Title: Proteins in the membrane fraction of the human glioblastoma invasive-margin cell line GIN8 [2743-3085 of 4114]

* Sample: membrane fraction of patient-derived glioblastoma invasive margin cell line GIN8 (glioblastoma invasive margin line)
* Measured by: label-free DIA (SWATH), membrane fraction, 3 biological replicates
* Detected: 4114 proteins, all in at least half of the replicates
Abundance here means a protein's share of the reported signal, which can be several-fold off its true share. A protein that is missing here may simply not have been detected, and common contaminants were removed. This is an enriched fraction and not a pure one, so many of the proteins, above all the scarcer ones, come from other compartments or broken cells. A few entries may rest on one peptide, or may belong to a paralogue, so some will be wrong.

* BAX – Apoptosis regulator BAX [Q07812] [40 ppm]
* PTPRM – Receptor-type tyrosine-protein phosphatase mu [P28827] [40 ppm]
* IMPA1 – Inositol monophosphatase 1 [P29218] [40 ppm]
* GPAT4 – Glycerol-3-phosphate acyltransferase 4 [Q86UL3] [40 ppm]
* FYN – Tyrosine-protein kinase Fyn [P06241] [40 ppm]
* DIMT1 – Dimethyladenosine transferase [Q9UNQ2] [40 ppm]
* PSMG2 – Proteasome assembly chaperone 2 [Q969U7] [40 ppm]
* ZC3H7A – Zinc finger CCCH domain-containing protein 7A [Q8IWR0] [40 ppm]
* TNFRSF12A – Tumor necrosis factor receptor superfamily member 12A [Q9NP84] [40 ppm]
* MTCL1 – Microtubule cross-linking factor 1 [Q9Y4B5] [40 ppm, found in 2 of 3]
* MIX23 – Protein MIX23 [Q4VC31] [40 ppm]
* SRSF9 – Serine/arginine-rich splicing factor 9 [Q13242] [40 ppm]
* RNF167 – E3 ubiquitin-protein ligase RNF167 [Q9H6Y7] [40 ppm]
* SLC25A40 – Mitochondrial glutathione transporter SLC25A40 [Q8TBP6] [40 ppm]
* NUP214 – Nuclear pore complex protein Nup214 [P35658] [40 ppm]
* DYNC1LI2 – Cytoplasmic dynein 1 light intermediate chain 2 [O43237] [40 ppm]
* TRABD – TraB domain-containing protein [Q9H4I3] [40 ppm]
* CBR4 – 3-oxoacyl-[acyl-carrier-protein] reductase [Q8N4T8] [39 ppm]
* CDC73 – Parafibromin [Q6P1J9] [39 ppm]
* EXOC1 – Exocyst complex component 1 [Q9NV70] [39 ppm]
* CKLF – Chemokine-like factor [Q9UBR5] [39 ppm, found in 2 of 3]
* SNRNP200 – U5 small nuclear ribonucleoprotein 200 kDa helicase [O75643] [39 ppm]
* EIF4E2 – Eukaryotic translation initiation factor 4E type 2 [O60573] [39 ppm]
* TYMS – Thymidylate synthase [P04818] [39 ppm]
* ACAD8 – Isobutyryl-CoA dehydrogenase, mitochondrial [Q9UKU7] [39 ppm]
* NOP58 – Nucleolar protein 58 [Q9Y2X3] [39 ppm]
* VAMP4 – Vesicle-associated membrane protein 4 [O75379] [39 ppm]
* STX8 – Syntaxin-8 [Q9UNK0] [39 ppm]
* MSH2 – DNA mismatch repair protein Msh2 [P43246] [39 ppm]
* NADK2 – NAD kinase 2, mitochondrial [Q4G0N4] [39 ppm]
* MTMR9 – Myotubularin-related protein 9 [Q96QG7] [39 ppm]
* YIPF5 – Protein YIPF5 [Q969M3] [39 ppm]
* TRIQK – Triple QxxK/R motif-containing protein [Q629K1] [39 ppm]
* TNFRSF10B – Tumor necrosis factor receptor superfamily member 10B [O14763] [39 ppm]
* ULBP2 – UL16-binding protein 2 [Q9BZM5] [39 ppm]
* CCNYL1 – Cyclin-Y-like protein 1 [Q8N7R7] [39 ppm]
* PREP – Prolyl endopeptidase [P48147] [39 ppm]
* FKRP – Ribitol 5-phosphate transferase FKRP [Q9H9S5] [39 ppm]
* ACSM2A – Acyl-coenzyme A synthetase ACSM2A, mitochondrial [Q08AH3] [39 ppm]
* PTPN14 – Tyrosine-protein phosphatase non-receptor type 14 [Q15678] [39 ppm]
* CRIP2 – Cysteine-rich protein 2 [P52943] [39 ppm]
* VWA8 – von Willebrand factor A domain-containing protein 8 [A3KMH1] [39 ppm]
* UFM1 – Ubiquitin-fold modifier 1 [P61960] [38 ppm]
* CDV3 – Protein CDV3 homolog [Q9UKY7] [38 ppm]
* TMEM63A – Mechanosensitive cation channel TMEM63A [O94886] [38 ppm]
* UCHL5 – Ubiquitin carboxyl-terminal hydrolase isozyme L5 [Q9Y5K5] [38 ppm]
* COPS6 – COP9 signalosome complex subunit 6 [Q7L5N1] [38 ppm]
* LLGL1 – Lethal(2) giant larvae protein homolog 1 [Q15334] [38 ppm]
* TATDN1 – Deoxyribonuclease TATDN1 [Q6P1N9] [38 ppm]
* SMC3 – Structural maintenance of chromosomes protein 3 [Q9UQE7] [38 ppm]
* CDK5 – Cyclin-dependent kinase 5 [Q00535] [38 ppm]
* NFIX – Nuclear factor 1 X-type [Q14938] [38 ppm]
* CDK6 – Cyclin-dependent kinase 6 [Q00534] [38 ppm]
* MMS19 – MMS19 nucleotide excision repair protein homolog [Q96T76] [38 ppm]
* UBA2 – SUMO-activating enzyme subunit 2 [Q9UBT2] [38 ppm]
* RNF20 – E3 ubiquitin-protein ligase BRE1A [Q5VTR2] [38 ppm]
* LRRFIP1 – Leucine-rich repeat flightless-interacting protein 1 [Q32MZ4] [38 ppm]
* VSNL1 – Visinin-like protein 1 [P62760] [38 ppm, found in 2 of 3]
* SLC5A3 – Sodium/myo-inositol cotransporter [P53794] [38 ppm]
* GSK3A – Glycogen synthase kinase-3 alpha [P49840] [38 ppm]
* SLC35E1 – Solute carrier family 35 member E1 [Q96K37] [38 ppm]
* WNT5B – Protein Wnt-5b [Q9H1J7] [38 ppm]
* STK4 – Serine/threonine-protein kinase 4 [Q13043] [38 ppm, found in 2 of 3]
* GLIPR1 – Glioma pathogenesis-related protein 1 [P48060] [38 ppm]
* PI4KA – Phosphatidylinositol 4-kinase alpha [P42356] [38 ppm]
* RBM22 – Pre-mRNA-splicing factor RBM22 [Q9NW64] [38 ppm, found in 2 of 3]
* AKR1C1 – Aldo-keto reductase family 1 member C1 [Q04828] [38 ppm]
* ARAF – Serine/threonine-protein kinase A-Raf [P10398] [38 ppm]
* SNRPF – Small nuclear ribonucleoprotein F [P62306] [37 ppm]
* MRM3 – rRNA methyltransferase 3, mitochondrial [Q9HC36] [37 ppm]
* MYO1E – Unconventional myosin-Ie [Q12965] [37 ppm]
* MAD2L1 – Mitotic spindle assembly checkpoint protein MAD2A [Q13257] [37 ppm]
* TIMM21 – Mitochondrial import inner membrane translocase subunit Tim21 [Q9BVV7] [37 ppm]
* DDX54 – ATP-dependent RNA helicase DDX54 [Q8TDD1] [37 ppm]
* MRTO4 – mRNA turnover protein 4 homolog [Q9UKD2] [37 ppm]
* CSNK2B – Casein kinase II subunit beta [P67870] [37 ppm]
* STS – Steryl-sulfatase [P08842] [37 ppm]
* NDUFB7 – NADH dehydrogenase [ubiquinone] 1 beta subcomplex subunit 7 [P17568] [37 ppm]
* AASS – Alpha-aminoadipic semialdehyde synthase, mitochondrial [Q9UDR5] [37 ppm, found in 2 of 3]
* SNX9 – Sorting nexin-9 [Q9Y5X1] [37 ppm]
* LPCAT1 – Lysophosphatidylcholine acyltransferase 1 [Q8NF37] [37 ppm]
* CRELD1 – Protein disulfide isomerase CRELD1 [Q96HD1] [37 ppm]
* NRM – Nurim [Q8IXM6] [37 ppm]
* QDPR – Dihydropteridine reductase [P09417] [37 ppm]
* PYM1 – Partner of Y14 and mago [Q9BRP8] [37 ppm]
* OCRL – Inositol polyphosphate 5-phosphatase OCRL [Q01968] [37 ppm]
* HINT2 – Adenosine 5'-monophosphoramidase HINT2 [Q9BX68] [37 ppm]
* SGTA – Small glutamine-rich tetratricopeptide repeat-containing protein alpha [O43765] [37 ppm]
* LIG3 – DNA ligase 3 [P49916] [37 ppm]
* GLCE – D-glucuronyl C5-epimerase [O94923] [37 ppm, found in 2 of 3]
* CARS1 – Cysteine--tRNA ligase, cytoplasmic [P49589] [37 ppm]
* ALG6 – Dolichyl pyrophosphate Man9GlcNAc2 alpha-1,3-glucosyltransferase [Q9Y672] [37 ppm]
* RND3 – Rho-related GTP-binding protein RhoE [P61587] [37 ppm]
* SF3A3 – Splicing factor 3A subunit 3 [Q12874] [37 ppm]
* PEX3 – Peroxisomal biogenesis factor 3 [P56589] [37 ppm]
* GALNT1 – Polypeptide N-acetylgalactosaminyltransferase 1 [Q10472] [37 ppm]
* TRAPPC3 – Trafficking protein particle complex subunit 3 [O43617] [37 ppm]
* RWDD1 – RWD domain-containing protein 1 [Q9H446] [37 ppm]
* AGPAT4 – 1-acyl-sn-glycerol-3-phosphate acyltransferase delta [Q9NRZ5] [37 ppm]
* NDUFAF4 – NADH dehydrogenase [ubiquinone] 1 alpha subcomplex assembly factor 4 [Q9P032] [37 ppm]
* FHOD1 – FH1/FH2 domain-containing protein 1 [Q9Y613] [37 ppm]
* FRMD6 – FERM domain-containing protein 6 [Q96NE9] [37 ppm]
* UBXN6 – UBX domain-containing protein 6 [Q9BZV1] [37 ppm]
* CUL3 – Cullin-3 [Q13618] [37 ppm]
* METTL9 – Protein-L-histidine N-pros-methyltransferase [Q9H1A3] [37 ppm, found in 2 of 3]
* UBTF – Nucleolar transcription factor 1 [P17480] [37 ppm]
* GSK3B – Glycogen synthase kinase-3 beta [P49841] [37 ppm]
* FAM136A – Protein FAM136A [Q96C01] [37 ppm]
* SWAP70 – Switch-associated protein 70 [Q9UH65] [37 ppm]
* EXOSC4 – Exosome complex component RRP41 [Q9NPD3] [37 ppm]
* MAN1A2 – Mannosyl-oligosaccharide 1,2-alpha-mannosidase IB [O60476] [37 ppm]
* AP1S1 – AP-1 complex subunit sigma-1A [P61966] [36 ppm]
* ENOPH1 – Enolase-phosphatase E1 [Q9UHY7] [36 ppm]
* FTH1 – Ferritin heavy chain [P02794] [36 ppm, found in 2 of 3]
* SELENOK – Selenoprotein K [Q9Y6D0] [36 ppm]
* PITPNA – Phosphatidylinositol transfer protein alpha isoform [Q00169] [36 ppm]
* STAG2 – Cohesin subunit SA-2 [Q8N3U4] [36 ppm, found in 2 of 3]
* AGTRAP – Type-1 angiotensin II receptor-associated protein [Q6RW13] [36 ppm]
* CD40 – Tumor necrosis factor receptor superfamily member 5 [P25942] [36 ppm]
* PPP1R2 – Protein phosphatase inhibitor 2 [P41236] [36 ppm]
* SUPT16H – FACT complex subunit SPT16 [Q9Y5B9] [36 ppm]
* GNA12 – Guanine nucleotide-binding protein subunit alpha-12 [Q03113] [36 ppm, found in 2 of 3]
* MRPL51 – Large ribosomal subunit protein mL51 [Q4U2R6] [36 ppm]
* DCK – Deoxycytidine kinase [P27707] [36 ppm]
* PEX16 – Peroxisomal membrane protein PEX16 [Q9Y5Y5] [36 ppm]
* SH3GLB2 – Endophilin-B2 [Q9NR46] [36 ppm]
* FRG1 – Protein FRG1 [Q14331] [36 ppm]
* GUK1 – Guanylate kinase [Q16774] [36 ppm]
* PDPR – Pyruvate dehydrogenase phosphatase regulatory subunit, mitochondrial [Q8NCN5] [36 ppm]
* ATP6V0A2 – V-type proton ATPase 116 kDa subunit a 2 [Q9Y487] [36 ppm]
* BST2 – Bone marrow stromal antigen 2 [Q10589] [36 ppm]
* HBS1L – HBS1-like protein [Q9Y450] [36 ppm]
* FAF1 – FAS-associated factor 1 [Q9UNN5] [36 ppm]
* LANCL2 – LanC-like protein 2 [Q9NS86] [36 ppm]
* ADAM15 – Disintegrin and metalloproteinase domain-containing protein 15 [Q13444] [36 ppm]
* VAC14 – Protein VAC14 homolog [Q08AM6] [36 ppm]
* MON1A – Vacuolar fusion protein MON1 homolog A [Q86VX9] [36 ppm, found in 2 of 3]
* DCAF7 – DDB1- and CUL4-associated factor 7 [P61962] [36 ppm]
* MCUR1 – Mitochondrial calcium uniporter regulator 1 [Q96AQ8] [36 ppm]
* BIN1 – Myc box-dependent-interacting protein 1 [O00499] [36 ppm]
* ALDH4A1 – Delta-1-pyrroline-5-carboxylate dehydrogenase, mitochondrial [P30038] [36 ppm]
* DDX42 – ATP-dependent RNA helicase DDX42 [Q86XP3] [36 ppm]
* RAP1GDS1 – Rap1 GTPase-GDP dissociation stimulator 1 [P52306] [35 ppm]
* IGFBP7 – Insulin-like growth factor-binding protein 7 [Q16270] [35 ppm]
* PEPD – Xaa-Pro dipeptidase [P12955] [35 ppm]
* UBE2A – Ubiquitin-conjugating enzyme E2 A [P49459] [35 ppm]
* SF3B1 – Splicing factor 3B subunit 1 [O75533] [35 ppm]
* LPCAT3 – Lysophospholipid acyltransferase 5 [Q6P1A2] [35 ppm]
* NUDT1 – Oxidized purine nucleoside triphosphate hydrolase [P36639] [35 ppm]
* HNRNPUL2 – Heterogeneous nuclear ribonucleoprotein U-like protein 2 [Q1KMD3] [35 ppm]
* ITGA4 – Integrin alpha-4 [P13612] [35 ppm]
* PPIL3 – Peptidyl-prolyl cis-trans isomerase-like 3 [Q9H2H8] [35 ppm]
* EARS2 – Nondiscriminating glutamyl-tRNA synthetase EARS2, mitochondrial [Q5JPH6] [35 ppm]
* RBPMS – RNA-binding protein with multiple splicing [Q93062] [35 ppm]
* HDHD3 – Haloacid dehalogenase-like hydrolase domain-containing protein 3 [Q9BSH5] [35 ppm]
* UGCG – Ceramide glucosyltransferase [Q16739] [35 ppm]
* EXOC2 – Exocyst complex component 2 [Q96KP1] [35 ppm]
* ALAD – Delta-aminolevulinic acid dehydratase [P13716] [35 ppm]
* SMDT1 – Essential MCU regulator, mitochondrial [Q9H4I9] [35 ppm]
* TRAPPC5 – Trafficking protein particle complex subunit 5 [Q8IUR0] [35 ppm]
* RABEPK – Rab9 effector protein with kelch motifs [Q7Z6M1] [35 ppm]
* MTX3 – Metaxin-3 [Q5HYI7] [35 ppm]
* RFC3 – Replication factor C subunit 3 [P40938] [35 ppm]
* NECTIN3 – Nectin-3 [Q9NQS3] [35 ppm]
* MFSD10 – Major facilitator superfamily domain-containing protein 10 [Q14728] [35 ppm]
* VPS50 – Syndetin [Q96JG6] [35 ppm]
* TFB2M – Dimethyladenosine transferase 2, mitochondrial [Q9H5Q4] [35 ppm]
* RBFOX2 – RNA binding protein fox-1 homolog 2 [O43251] [35 ppm, found in 2 of 3]
* MTFP1 – Mitochondrial fission process protein 1 [Q9UDX5] [35 ppm]
* CPM – Carboxypeptidase M [P14384] [35 ppm]
* DCTD – Deoxycytidylate deaminase [P32321] [35 ppm]
* ALG9 – Alpha-1,2-mannosyltransferase ALG9 [Q9H6U8] [35 ppm]
* ABHD6 – Monoacylglycerol lipase ABHD6 [Q9BV23] [35 ppm]
* SSU72 – RNA polymerase II subunit A C-terminal domain phosphatase SSU72 [Q9NP77] [35 ppm, found in 2 of 3]
* SCO2 – Protein SCO2 homolog, mitochondrial [O43819] [34 ppm]
* REEP4 – Receptor expression-enhancing protein 4 [Q9H6H4] [34 ppm]
* PMEPA1 – Protein TMEPAI [Q969W9] [34 ppm]
* HTRA2 – Serine protease HTRA2, mitochondrial [O43464] [34 ppm]
* CHMP2B – Charged multivesicular body protein 2b [Q9UQN3] [34 ppm]
* SLC1A3 – Excitatory amino acid transporter 1 [P43003] [34 ppm]
* MRPL50 – Large ribosomal subunit protein mL50 [Q8N5N7] [34 ppm]
* GALE – UDP-glucose 4-epimerase [Q14376] [34 ppm]
* RARRES2 – Retinoic acid receptor responder protein 2 [Q99969] [34 ppm]
* LANCL1 – Glutathione S-transferase LANCL1 [O43813] [34 ppm]
* MTREX – Exosome RNA helicase MTR4 [P42285] [34 ppm]
* PHYH – Phytanoyl-CoA dioxygenase, peroxisomal [O14832] [34 ppm]
* MTG1 – Mitochondrial ribosome-associated GTPase 1 [Q9BT17] [34 ppm]
* DNM1L – Dynamin-1-like protein [O00429] [34 ppm]
* CCAR2 – Cell cycle and apoptosis regulator protein 2 [Q8N163] [34 ppm]
* DAPK3 – Death-associated protein kinase 3 [O43293] [34 ppm]
* CSNK1D – Casein kinase I isoform delta [P48730] [34 ppm]
* DNAJC9 – DnaJ homolog subfamily C member 9 [Q8WXX5] [34 ppm]
* TCAF1 – TRPM8 channel-associated factor 1 [Q9Y4C2] [34 ppm]
* EDC4 – Enhancer of mRNA-decapping protein 4 [Q6P2E9] [34 ppm]
* TTF2 – Transcription termination factor 2 [Q9UNY4] [34 ppm, found in 2 of 3]
* TMUB1 – Transmembrane and ubiquitin-like domain-containing protein 1 [Q9BVT8] [34 ppm]
* NECAP2 – Adaptin ear-binding coat-associated protein 2 [Q9NVZ3] [34 ppm]
* DDX52 – Probable ATP-dependent RNA helicase DDX52 [Q9Y2R4] [34 ppm]
* GPT2 – Alanine aminotransferase 2 [Q8TD30] [34 ppm, found in 2 of 3]
* SNRPA1 – U2 small nuclear ribonucleoprotein A' [P09661] [34 ppm]
* MFN1 – Mitofusin-1 [Q8IWA4] [34 ppm]
* ANGPTL2 – Angiopoietin-related protein 2 [Q9UKU9] [34 ppm]
* OGFR – Opioid growth factor receptor [Q9NZT2] [34 ppm]
* EXD2 – Exonuclease 3'-5' domain-containing protein 2 [Q9NVH0] [34 ppm]
* DIP2B – Disco-interacting protein 2 homolog B [Q9P265] [34 ppm]
* GTF3C4 – General transcription factor 3C polypeptide 4 [Q9UKN8] [34 ppm]
* ABCB8 – Mitochondrial potassium channel ATP-binding subunit [Q9NUT2] [34 ppm]
* CUL4A – Cullin-4A [Q13619] [34 ppm]
* SELENON – Selenoprotein N [Q9NZV5] [34 ppm]
* LMO7 – LIM domain only protein 7 [Q8WWI1] [34 ppm]
* WDR82 – WD repeat-containing protein 82 [Q6UXN9] [34 ppm]
* PLK1 – Serine/threonine-protein kinase PLK1 [P53350] [34 ppm]
* PAPSS1 – Bifunctional 3'-phosphoadenosine 5'-phosphosulfate synthase 1 [O43252] [34 ppm]
* ORMDL3 – ORM1-like protein 3 [Q8N138] [33 ppm]
* ADAM17 – Disintegrin and metalloproteinase domain-containing protein 17 [P78536] [33 ppm]
* CCDC25 – Coiled-coil domain-containing protein 25 [Q86WR0] [33 ppm]
* KIAA0319L – Dyslexia-associated protein KIAA0319-like protein [Q8IZA0] [33 ppm]
* CTDNEP1 – CTD nuclear envelope phosphatase 1 [O95476] [33 ppm]
* ATRN – Attractin [O75882] [33 ppm]
* CLDND1 – Claudin domain-containing protein 1 [Q9NY35] [33 ppm, found in 2 of 3]
* RPA1 – Replication protein A 70 kDa DNA-binding subunit [P27694] [33 ppm]
* NUP155 – Nuclear pore complex protein Nup155 [O75694] [33 ppm]
* UMPS – Uridine 5'-monophosphate synthase [P11172] [33 ppm]
* SELENOS – Selenoprotein S [Q9BQE4] [33 ppm]
* RCC1 – Regulator of chromosome condensation [P18754] [33 ppm]
* CARD19 – Caspase recruitment domain-containing protein 19 [Q96LW7] [33 ppm]
* STX18 – Syntaxin-18 [Q9P2W9] [33 ppm]
* APOBEC3C – DNA dC->dU-editing enzyme APOBEC-3C [Q9NRW3] [33 ppm]
* MRE11 – Double-strand break repair protein MRE11 [P49959] [33 ppm]
* VPS26B – Vacuolar protein sorting-associated protein 26B [Q4G0F5] [33 ppm]
* MINPP1 – Multiple inositol polyphosphate phosphatase 1 [Q9UNW1] [33 ppm]
* PANX1 – Pannexin-1 [Q96RD7] [33 ppm]
* BCL2L1 – Bcl-2-like protein 1 [Q07817] [33 ppm]
* GPC6 – Glypican-6 [Q9Y625] [33 ppm]
* DRAP1 – Dr1-associated corepressor [Q14919] [33 ppm]
* VPS53 – Vacuolar protein sorting-associated protein 53 homolog [Q5VIR6] [33 ppm]
* SSRP1 – FACT complex subunit SSRP1 [Q08945] [33 ppm]
* RFX2/RFX3 – DNA-binding protein RFX2 [P48378] [33 ppm, found in 2 of 3]
* CYBRD1 – Plasma membrane ascorbate-dependent reductase CYBRD1 [Q53TN4] [33 ppm]
* ANKFY1 – Rabankyrin-5 [Q9P2R3] [33 ppm]
* PARP12 – Protein mono-ADP-ribosyltransferase PARP12 [Q9H0J9] [33 ppm, found in 2 of 3]
* TGM2 – Protein-glutamine gamma-glutamyltransferase 2 [P21980] [33 ppm]
* PFAS – Phosphoribosylformylglycinamidine synthase [O15067] [33 ppm]
* DNAJC1 – DnaJ homolog subfamily C member 1 [Q96KC8] [33 ppm]
* CPA4 – Carboxypeptidase A4 [Q9UI42] [33 ppm]
* WDR77 – Methylosome protein WDR77 [Q9BQA1] [33 ppm]
* LYAR – Cell growth-regulating nucleolar protein [Q9NX58] [33 ppm]
* NUDT16L1 – Tudor-interacting repair regulator protein [Q9BRJ7] [33 ppm]
* AP3M1 – AP-3 complex subunit mu-1 [Q9Y2T2] [33 ppm]
* PAWR – PRKC apoptosis WT1 regulator protein [Q96IZ0] [33 ppm]
* SAFB2 – Scaffold attachment factor B2 [Q14151] [33 ppm]
* ANKRD17 – Ankyrin repeat domain-containing protein 17 [O75179] [33 ppm]
* ASCC1 – Activating signal cointegrator 1 complex subunit 1 [Q8N9N2] [33 ppm]
* NT5C2 – Cytosolic purine 5'-nucleotidase [P49902] [33 ppm]
* ATPAF1 – ATP synthase mitochondrial F1 complex assembly factor 1 [Q5TC12] [33 ppm]
* COMMD2 – COMM domain-containing protein 2 [Q86X83] [33 ppm]
* ATP9A – Probable phospholipid-transporting ATPase IIA [O75110] [33 ppm]
* GORASP2 – Golgi reassembly-stacking protein 2 [Q9H8Y8] [32 ppm]
* PNP – Purine nucleoside phosphorylase [P00491] [32 ppm]
* LDAH – Lipid droplet-associated hydrolase [Q9H6V9] [32 ppm]
* ZDHHC6 – Palmitoyltransferase ZDHHC6 [Q9H6R6] [32 ppm]
* MTIF2 – Translation initiation factor IF-2, mitochondrial [P46199] [32 ppm]
* TMEM192 – Transmembrane protein 192 [Q8IY95] [32 ppm]
* UBA3 – NEDD8-activating enzyme E1 catalytic subunit [Q8TBC4] [32 ppm]
* ARHGEF7 – Rho guanine nucleotide exchange factor 7 [Q14155] [32 ppm]
* TRIP6 – Thyroid receptor-interacting protein 6 [Q15654] [32 ppm]
* NCK1 – SH2/SH3 adapter protein NCK1 [P16333] [32 ppm]
* TWSG1 – Twisted gastrulation protein homolog 1 [Q9GZX9] [32 ppm]
* GNPNAT1 – Glucosamine 6-phosphate N-acetyltransferase [Q96EK6] [32 ppm]
* KLC2 – Kinesin light chain 2 [Q9H0B6] [32 ppm]
* VTA1 – Vacuolar protein sorting-associated protein VTA1 homolog [Q9NP79] [32 ppm]
* MRPL35 – Large ribosomal subunit protein bL35m [Q9NZE8] [32 ppm]
* COPE – Coatomer subunit epsilon [O14579] [32 ppm]
* CRYZL1 – Quinone oxidoreductase-like protein 1 [O95825] [32 ppm]
* TSPAN13 – Tetraspanin-13 [O95857] [32 ppm]
* CLN3 – Battenin [Q13286] [32 ppm]
* ASNS – Asparagine synthetase [glutamine-hydrolyzing] [P08243] [32 ppm]
* TOR1AIP1 – Torsin-1A-interacting protein 1 [Q5JTV8] [32 ppm]
* ARL3 – ADP-ribosylation factor-like protein 3 [P36405] [32 ppm]
* GNPAT – Dihydroxyacetone phosphate acyltransferase [O15228] [32 ppm]
* HACD1 – Very-long-chain (3R)-3-hydroxyacyl-CoA dehydratase 1 [B0YJ81] [32 ppm]
* AP3S1 – AP-3 complex subunit sigma-1 [Q92572] [32 ppm]
* HK2 – Hexokinase-2 [P52789] [32 ppm]
* AP1S2 – AP-1 complex subunit sigma-2 [P56377] [32 ppm]
* MIEF1 – Mitochondrial ribosome and complex I assembly factor AltMIEF1 [L0R8F8] [32 ppm]
* PIP4K2A – Phosphatidylinositol 5-phosphate 4-kinase type-2 alpha [P48426] [32 ppm]
* PLA2G15 – Lysosomal phospholipase A and acyltransferase [Q8NCC3] [32 ppm]
* XYLT2 – Xylosyltransferase 2 [Q9H1B5] [31 ppm]
* SPRYD4 – SPRY domain-containing protein 4 [Q8WW59] [31 ppm]
* C1GALT1 – Glycoprotein-N-acetylgalactosamine 3-beta-galactosyltransferase 1 [Q9NS00] [31 ppm]
* GRHPR – Glyoxylate reductase/hydroxypyruvate reductase [Q9UBQ7] [31 ppm]
* BARGIN/SH3BP1 – Bargin [Q6ZT62] [31 ppm, found in 2 of 3]
* XRCC1 – DNA repair protein XRCC1 [P18887] [31 ppm]
* MORF4L1 – Mortality factor 4-like protein 1 [Q9UBU8] [31 ppm]
* KRR1 – KRR1 small subunit processome component homolog [Q13601] [31 ppm]
* KIF1B – Kinesin-like protein KIF1B [O60333] [31 ppm, found in 2 of 3]
* NARS2 – Asparaginyl-tRNA synthetase [Q96I59] [31 ppm]
* KDELR1 – ER lumen protein-retaining receptor 1 [P24390] [31 ppm]
* GDAP1 – Ganglioside-induced differentiation-associated protein 1 [Q8TB36] [31 ppm]
* RAE1 – mRNA export factor RAE1 [P78406] [31 ppm]
* FARS2 – Phenylalanine--tRNA ligase, mitochondrial [O95363] [31 ppm]
* STAMBP – STAM-binding protein [O95630] [31 ppm]
* FSTL1 – Follistatin-related protein 1 [Q12841] [31 ppm]
* PKD2 – Polycystin-2 [Q13563] [31 ppm]
* GOLGA3 – Golgin subfamily A member 3 [Q08378] [31 ppm, found in 2 of 3]
* TACC1 – Transforming acidic coiled-coil-containing protein 1 [O75410] [31 ppm]
* DNASE1L1 – Deoxyribonuclease-1-like 1 [P49184] [31 ppm]
* RAB24 – Ras-related protein Rab-24 [Q969Q5] [31 ppm]
* APOOL – MICOS complex subunit MIC27 [Q6UXV4] [31 ppm]
* TXNDC9 – Thioredoxin domain-containing protein 9 [O14530] [31 ppm]
* NMNAT1 – Nicotinamide/nicotinic acid mononucleotide adenylyltransferase 1 [Q9HAN9] [31 ppm, found in 2 of 3]
* PIEZO1 – Piezo-type mechanosensitive ion channel component 1 [Q92508] [31 ppm]
* GIPC2 – PDZ domain-containing protein GIPC2 [Q8TF65] [31 ppm]
* NDUFA11 – NADH dehydrogenase [ubiquinone] 1 alpha subcomplex subunit 11 [Q86Y39] [31 ppm]
* CEP170 – Centrosomal protein of 170 kDa [Q5SW79] [31 ppm]
* SNRPD1 – Small nuclear ribonucleoprotein Sm D1 [P62314] [31 ppm]
* RABGAP1 – Rab GTPase-activating protein 1 [Q9Y3P9] [31 ppm]
* SUPV3L1 – ATP-dependent RNA helicase SUPV3L1, mitochondrial [Q8IYB8] [31 ppm]
* ASCC2 – Activating signal cointegrator 1 complex subunit 2 [Q9H1I8] [31 ppm]
* SNRPA – U1 small nuclear ribonucleoprotein A [P09012] [31 ppm, found in 2 of 3]
* TJP2 – Tight junction protein 2 [Q9UDY2] [31 ppm]
* WDR41 – WD repeat-containing protein 41 [Q9HAD4] [31 ppm, found in 2 of 3]
* SRPK1 – SRSF protein kinase 1 [Q96SB4] [31 ppm]
* TFB1M – Dimethyladenosine transferase 1, mitochondrial [Q8WVM0] [31 ppm]
* EIF2B3 – Translation initiation factor eIF2B subunit gamma [Q9NR50] [31 ppm]
* PML – Protein PML [P29590] [31 ppm]
* PES1 – Pescadillo homolog [O00541] [30 ppm]
* DDX46 – Probable ATP-dependent RNA helicase DDX46 [Q7L014] [30 ppm]
* SUN2 – SUN domain-containing protein 2 [Q9UH99] [30 ppm]
* SLC39A10 – Zinc transporter ZIP10 [Q9ULF5] [30 ppm]
* SLC35F2 – Solute carrier family 35 member F2 [Q8IXU6] [30 ppm]
* MAP2K3 – Dual specificity mitogen-activated protein kinase kinase 3 [P46734] [30 ppm]
* MFF – Mitochondrial fission factor [Q9GZY8] [30 ppm]
* NCAPG2 – Condensin-2 complex subunit G2 [Q86XI2] [30 ppm]
* HSPBP1 – Hsp70-binding protein 1 [Q9NZL4] [30 ppm]
* SF3A1 – Splicing factor 3A subunit 1 [Q15459] [30 ppm]
* SEPHS1 – Selenide, water dikinase 1 [P49903] [30 ppm]
* HAT1 – Histone acetyltransferase type B catalytic subunit [O14929] [30 ppm]
* YTHDC2 – 3'-5' RNA helicase YTHDC2 [Q9H6S0] [30 ppm]
* HDAC2 – Histone deacetylase 2 [Q92769] [30 ppm]
* OGA – Protein O-GlcNAcase [O60502] [30 ppm]
* TIMM17B – Mitochondrial import inner membrane translocase subunit Tim17-B [O60830] [30 ppm]
* PLPP2 – Phospholipid phosphatase 2 [O43688] [30 ppm]